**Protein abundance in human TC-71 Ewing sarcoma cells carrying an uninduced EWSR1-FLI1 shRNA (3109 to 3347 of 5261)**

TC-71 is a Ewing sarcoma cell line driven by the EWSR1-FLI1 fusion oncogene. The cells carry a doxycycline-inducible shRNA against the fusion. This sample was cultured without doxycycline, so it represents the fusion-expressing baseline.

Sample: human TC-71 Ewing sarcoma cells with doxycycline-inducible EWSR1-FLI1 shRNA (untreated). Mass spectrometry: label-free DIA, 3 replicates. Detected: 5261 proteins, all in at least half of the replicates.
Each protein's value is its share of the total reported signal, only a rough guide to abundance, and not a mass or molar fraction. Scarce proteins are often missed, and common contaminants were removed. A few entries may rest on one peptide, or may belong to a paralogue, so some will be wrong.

| Rank | Gene | Protein id | Amount (ppm) |
| --- | --- | --- | --- |
| 3109 | NDUFA6 | P56556 | 21 |
| 3110 | IDH3G | P51553 | 21 |
| 3111 | TSPAN13 | O95857 | 21 |
| 3112 | RPUSD2 | Q8IZ73 | 21 |
| 3113 | BAIAP2 | Q9UQB8 | 21 |
| 3114 | SPOUT1 | Q5T280 | 21 |
| 3115 | SLC25A15 | Q9Y619 | 21 |
| 3116 | HSPG2 | P98160 | 21 |
| 3117 | PI4K2A | Q9BTU6 | 21 |
| 3118 | TXNRD2 | Q9NNW7 | 21 |
| 3119 | PRAF2 | O60831 | 21 |
| 3120 | HLTF | Q14527 | 21 |
| 3121 | PLEKHO2 | Q8TD55 | 21 |
| 3122 | RAB8A | P61006 | 21 |
| 3123 | FKBP15 | Q5T1M5 | 21 |
| 3124 | ATP5MJ | P56378 | 21 |
| 3125 | ANTXR1 | Q9H6X2 | 21 |
| 3126 | GOPC | Q9HD26 | 21 |
| 3127 | TIMELESS | Q9UNS1 | 21 |
| 3128 | EFL1 | Q7Z2Z2 | 21 |
| 3129 | SCAMP1 | O15126 | 21 |
| 3130 | VCAN | P13611 | 21 |
| 3131 | YES1 | P07947 | 21 |
| 3132 | DHFR | P00374 | 21 |
| 3133 | INTS14 | Q96SY0 | 21 |
| 3134 | MAP3K21 | Q5TCX8 | 21 |
| 3135 | CPOX | P36551 | 21 |
| 3136 | OGFOD1 | Q8N543 | 21 |
| 3137 | ALCAM | Q13740 | 21 |
| 3138 | ARFGAP1 | Q8N6T3 | 21 |
| 3139 | PIBF1 | Q8WXW3 | 20 |
| 3140 | CIP2A | Q8TCG1 | 20 |
| 3141 | WDR44 | Q5JSH3 | 20 |
| 3142 | SCRN2 | Q96FV2 | 20 |
| 3143 | AKAP17A | Q02040 | 20 |
| 3144 | CORO7 | P57737 | 20 |
| 3145 | CD276 | Q5ZPR3 | 20 |
| 3146 | TMTC3 | Q6ZXV5 | 20 |
| 3147 | IGSF8 | Q969P0 | 20 |
| 3148 | JAM3 | Q9BX67 | 20 |
| 3149 | VPS51 | Q9UID3 | 20 |
| 3150 | ZNF787 | Q6DD87 | 20 |
| 3151 | PRC1 | O43663 | 20 |
| 3152 | CLTCL1 | P53675 | 20 |
| 3153 | UBA52 | P62987 | 20 |
| 3154 | NUF2 | Q9BZD4 | 20 |
| 3155 | UBE2E1 | P51965 | 20 |
| 3156 | ZCCHC8 | Q6NZY4 | 20 |
| 3157 | ATG7 | O95352 | 20 |
| 3158 | RAB11FIP1 | Q6WKZ4 | 20 |
| 3159 | ASMTL | O95671 | 20 |
| 3160 | ADO | Q96SZ5 | 20 |
| 3161 | TXNDC17 | Q9BRA2 | 20 |
| 3162 | RPL36A | P83881 | 20 |
| 3163 | ABI1 | Q8IZP0 | 20 |
| 3164 | NUP62 | P37198 | 20 |
| 3165 | PIN1 | Q13526 | 20 |
| 3166 | FIS1 | Q9Y3D6 | 20 |
| 3167 | DES | P17661 | 20 |
| 3168 | SLC29A1 | Q99808 | 20 |
| 3169 | ERGIC1 | Q969X5 | 20 |
| 3170 | BRAT1 | Q6PJG6 | 20 |
| 3171 | SAP30BP | Q9UHR5 | 20 |
| 3172 | SPG21 | Q9NZD8 | 20 |
| 3173 | GCLC | P48506 | 20 |
| 3174 | PEX14 | O75381 | 20 |
| 3175 | FAHD1 | Q6P587 | 20 |
| 3176 | PHC2 | Q8IXK0 | 20 |
| 3177 | GJA1 | P17302 | 20 |
| 3178 | ATP6V1D | Q9Y5K8 | 20 |
| 3179 | NDRG2 | Q9UN36 | 20 |
| 3180 | CRYZL1 | O95825 | 20 |
| 3181 | MDK | P21741 | 20 |
| 3182 | ZMYM4 | Q5VZL5 | 20 |
| 3183 | ACSF2 | Q96CM8 | 20 |
| 3184 | WDR4 | P57081 | 20 |
| 3185 | YTHDC2 | Q9H6S0 | 20 |
| 3186 | ASPH | Q12797 | 20 |
| 3187 | IER3IP1 | Q9Y5U9 | 20 |
| 3188 | SCARB1 | Q8WTV0 | 20 |
| 3189 | ERG28 | Q9UKR5 | 20 |
| 3190 | SLC38A2 | Q96QD8 | 20 |
| 3191 | DCAF7 | P61962 | 20 |
| 3192 | TPP1 | O14773 | 20 |
| 3193 | MCAT | Q8IVS2 | 20 |
| 3194 | RPS19BP1 | Q86WX3 | 20 |
| 3195 | MAGT1 | Q9H0U3 | 20 |
| 3196 | SETX | Q7Z333 | 19 |
| 3197 | GEMIN2 | O14893 | 19 |
| 3198 | PDPR | Q8NCN5 | 19 |
| 3199 | SLC7A1 | P30825 | 19 |
| 3200 | FAM171A2 | A8MVW0 | 19 |
| 3201 | RALA | P11233 | 19 |
| 3202 | CSRP3 | P50461 | 19 |
| 3203 | NFIC | P08651 | 19 |
| 3204 | SREK1 | Q8WXA9 | 19 |
| 3205 | POLB | P06746 | 19 |
| 3206 | ZNHIT6 | Q9NWK9 | 19 |
| 3207 | DNAH9 | Q9NYC9 | 19 |
| 3208 | ATPAF1 | Q5TC12 | 19 |
| 3209 | CHMP3 | Q9Y3E7 | 19 |
| 3210 | MON2 | Q7Z3U7 | 19 |
| 3211 | DUOX1 | Q9NRD9 | 19 |
| 3212 | STK3 | Q13188 | 19 |
| 3213 | EPHB1 | P54762 | 19 |
| 3214 | CDC34 | P49427 | 19 |
| 3215 | MARK3 | P27448 | 19 |
| 3216 | GOLM1 | Q8NBJ4 | 19 |
| 3217 | DDX51 | Q8N8A6 | 19 |
| 3218 | PTGIS | Q16647 | 19 |
| 3219 | ATP2A3 | Q93084 | 19 |
| 3220 | NAA35 | Q5VZE5 | 19 |
| 3221 | KIDINS220 | Q9ULH0 | 19 |
| 3222 | KMT2B | Q9UMN6 | 19 |
| 3223 | TTC14 | Q96N46 | 19 |
| 3224 | MRPL20 | Q9BYC9 | 19 |
| 3225 | STAMBP | O95630 | 19 |
| 3226 | CACNA2D1 | P54289 | 19 |
| 3227 | THUMPD3 | Q9BV44 | 19 |
| 3228 | IGBP1 | P78318 | 19 |
| 3229 | NDUFA11 | Q86Y39 | 19 |
| 3230 | FNTB | P49356 | 19 |
| 3231 | ALDH2 | P05091 | 19 |
| 3232 | TELO2 | Q9Y4R8 | 19 |
| 3233 | ERI1 | Q8IV48 | 19 |
| 3234 | NCEH1 | Q6PIU2 | 19 |
| 3235 | ACSL1 | P33121 | 19 |
| 3236 | AAR2 | Q9Y312 | 19 |
| 3237 | CDH11 | P55287 | 19 |
| 3238 | WDR26 | Q9H7D7 | 19 |
| 3239 | TRAPPC4 | Q9Y296 | 19 |
| 3240 | SIRPA | P78324 | 19 |
| 3241 | PIK3R4 | Q99570 | 19 |
| 3242 | GTPBP10 | A4D1E9 | 19 |
| 3243 | PACSIN2 | Q9UNF0 | 19 |
| 3244 | BCL2L13 | Q9BXK5 | 19 |
| 3245 | HSD17B11 | Q8NBQ5 | 19 |
| 3246 | MRPL33 | O75394 | 19 |
| 3247 | NDUFAF4 | Q9P032 | 19 |
| 3248 | PKN1 | Q16512 | 19 |
| 3249 | ECSIT | Q9BQ95 | 19 |
| 3250 | CASP7 | P55210 | 19 |
| 3251 | NDUFA2 | O43678 | 19 |
| 3252 | NQO1 | P15559 | 19 |
| 3253 | VPS18 | Q9P253 | 19 |
| 3254 | MAB21L4 | Q08AI8 | 19 |
| 3255 | MAPK14 | Q16539 | 19 |
| 3256 | RAB5B | P61020 | 19 |
| 3257 | UBL5 | Q9BZL1 | 19 |
| 3258 | TMEM209 | Q96SK2 | 19 |
| 3259 | STRN3 | Q13033 | 18 |
| 3260 | EEFSEC | P57772 | 18 |
| 3261 | PBXIP1 | Q96AQ6 | 18 |
| 3262 | PLCH1 | Q4KWH8 | 18 |
| 3263 | UBE2D3 | P61077 | 18 |
| 3264 | DLG1 | Q12959 | 18 |
| 3265 | HMGCL | P35914 | 18 |
| 3266 | CPSF4 | O95639 | 18 |
| 3267 | EBP | Q15125 | 18 |
| 3268 | NCBP3 | Q53F19 | 18 |
| 3269 | TBC1D13 | Q9NVG8 | 18 |
| 3270 | PIP4K2C | Q8TBX8 | 18 |
| 3271 | CDK12 | Q9NYV4 | 18 |
| 3272 | MYH11 | P35749 | 18 |
| 3273 | HEATR3 | Q7Z4Q2 | 18 |
| 3274 | SLC2A6 | Q9UGQ3 | 18 |
| 3275 | NIT1 | Q86X76 | 18 |
| 3276 | S100A13 | Q99584 | 18 |
| 3277 | MRPS6 | P82932 | 18 |
| 3278 | SERPINE1 | P05121 | 18 |
| 3279 | GLMN | Q92990 | 18 |
| 3280 | DECR2 | Q9NUI1 | 18 |
| 3281 | TAF6 | P49848 | 18 |
| 3282 | SPRYD4 | Q8WW59 | 18 |
| 3283 | SNX27 | Q96L92 | 18 |
| 3284 | MRPS21 | P82921 | 18 |
| 3285 | PCBD1 | P61457 | 18 |
| 3286 | ERI3 | O43414 | 18 |
| 3287 | MPG | P29372 | 18 |
| 3288 | PRRC2B | Q5JSZ5 | 18 |
| 3289 | HMCES | Q96FZ2 | 18 |
| 3290 | CCNK | O75909 | 18 |
| 3291 | SARM1 | Q6SZW1 | 18 |
| 3292 | TGFBR1 | P36897 | 18 |
| 3293 | STK11IP | Q8N1F8 | 18 |
| 3294 | HYPK | Q9NX55 | 18 |
| 3295 | NQO2 | P16083 | 18 |
| 3296 | TAF1A | Q15573 | 18 |
| 3297 | PCIF1 | Q9H4Z3 | 18 |
| 3298 | EML3 | Q32P44 | 18 |
| 3299 | GID8 | Q9NWU2 | 18 |
| 3300 | MORC3 | Q14149 | 18 |
| 3301 | PPFIBP1 | Q86W92 | 18 |
| 3302 | TIMP1 | P01033 | 18 |
| 3303 | CEP152 | O94986 | 18 |
| 3304 | WDR76 | Q9H967 | 18 |
| 3305 | THEM6 | Q8WUY1 | 18 |
| 3306 | PTPN2 | P17706 | 18 |
| 3307 | LEO1 | Q8WVC0 | 18 |
| 3308 | ELP4 | Q96EB1 | 18 |
| 3309 | XRCC4 | Q13426 | 18 |
| 3310 | GHITM | Q9H3K2 | 18 |
| 3311 | PXDN | Q92626 | 18 |
| 3312 | SRP19 | P09132 | 18 |
| 3313 | TRMT2B | Q96GJ1 | 18 |
| 3314 | ARMC8 | Q8IUR7 | 18 |
| 3315 | MPEG1 | Q2M385 | 18 |
| 3316 | NIPSNAP3A | Q9UFN0 | 18 |
| 3317 | FCF1 | Q9Y324 | 18 |
| 3318 | PCGF3 | Q3KNV8 | 18 |
| 3319 | CCNB1 | P14635 | 18 |
| 3320 | CHMP2B | Q9UQN3 | 18 |
| 3321 | UAP1L1 | Q3KQV9 | 17 |
| 3322 | CSNK1D | P48730 | 17 |
| 3323 | SUZ12 | Q15022 | 17 |
| 3324 | CCDC22 | O60826 | 17 |
| 3325 | CDC23 | Q9UJX2 | 17 |
| 3326 | MYLK | Q15746 | 17 |
| 3327 | MSH3 | P20585 | 17 |
| 3328 | CASC3 | O15234 | 17 |
| 3329 | PRORP | O15091 | 17 |
| 3330 | RENBP | P51606 | 17 |
| 3331 | KLHDC3 | Q9BQ90 | 17 |
| 3332 | AK6 | Q9Y3D8 | 17 |
| 3333 | NT5C3A | Q9H0P0 | 17 |
| 3334 | CENPK | Q9BS16 | 17 |
| 3335 | CDS2 | O95674 | 17 |
| 3336 | PPIL2 | Q13356 | 17 |
| 3337 | NOL7 | Q9UMY1 | 17 |
| 3338 | MYO5A | Q9Y4I1 | 17 |
| 3339 | MRPL27 | Q9P0M9 | 17 |
| 3340 | CCDC88C | Q9P219 | 17 |
| 3341 | URB2 | Q14146 | 17 |
| 3342 | SOD1 | P00441 | 17 |
| 3343 | ANAPC5 | Q9UJX4 | 17 |
| 3344 | RALBP1 | Q15311 | 17 |
| 3345 | ANO6 | Q4KMQ2 | 17 |
| 3346 | GTF2E2 | P29084 | 17 |
| 3347 | RAB13 | P51153 | 17 |